## Arabidopsis thaliana AHP5, Histidine-containing phosphotransfer protein 5

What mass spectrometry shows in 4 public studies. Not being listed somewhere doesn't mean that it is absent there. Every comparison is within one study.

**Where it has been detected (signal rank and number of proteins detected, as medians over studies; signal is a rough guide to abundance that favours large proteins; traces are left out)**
- seedling	rank 3000 of 6100 (1 study)
- whole plant	rank 3600 of 8400 (2 studies, 3100 to 4200)
- leaf epidermis	rank 2500 of 3700 (1 study)

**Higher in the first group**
- Arabidopsis thaliana plants | nitrogen starvation vs control with nitrogen, in atg5 knockout | 1.6× (n=4)